== Neuritin-like protein (Nrn1l), Mus musculus ==

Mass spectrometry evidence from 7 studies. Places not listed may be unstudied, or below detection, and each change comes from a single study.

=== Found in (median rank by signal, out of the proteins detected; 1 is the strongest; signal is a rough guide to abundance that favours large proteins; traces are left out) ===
cerebrospinal fluid [#580 of 1900 (3 studies, 580 to 880)]
olfactory bulb [#1500 of 3600 (1 study)]
retina [#3800 of 6100 (2 studies, 2600 to 5000)]

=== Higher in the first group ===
oxaliplatin (50 uM, 48 h) vs vehicle [cultured dorsal root ganglion explants of adult wild-type mice]: 1.6x (n=4)